PG 34:0

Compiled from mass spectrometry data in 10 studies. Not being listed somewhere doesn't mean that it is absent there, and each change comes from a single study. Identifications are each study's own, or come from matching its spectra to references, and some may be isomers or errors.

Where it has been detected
* liver (Mus musculus)  2 studies
* leaf (Arabidopsis thaliana)  1 study
* root (Arabidopsis thaliana)  1 study
* kidney (Mus musculus)  1 study
* retina (Mus musculus)  1 study
* sciatic nerve (Mus musculus)  1 study
* cerebral cortex (Mus musculus)  1 study
* skeletal muscle (Mus musculus)  1 study
* RAW264.7 cells (Mus musculus)  1 study
* entorhinal cortex (Mus musculus)  1 study
* primary visual cortex (Mus musculus)  1 study
* cortical neurons (Mus musculus)  1 study
* lung airways (Mus musculus)  1 study
* Neuro2A cells (Mus musculus)  1 study
* heart (Mus musculus)  1 study
* cultured cells (Sinorhizobium meliloti)  1 study

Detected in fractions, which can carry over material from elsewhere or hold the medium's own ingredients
* RAW264.7 cells, dense microsomes (Mus musculus)  1 study
* RAW264.7 cells, mitochondria (Mus musculus)  1 study
* RAW264.7 cells, nucleus (Mus musculus)  1 study
* RAW264.7 cells, plasma membrane (Mus musculus)  1 study

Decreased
* aged (112 weeks) vs young (8 weeks) — cerebral cortex of male C57BL/6J mice — 3.1-fold (n=5)
* aged (112 weeks) vs young (8 weeks) — liver of male C57BL/6J mice — 3.9-fold (n=5)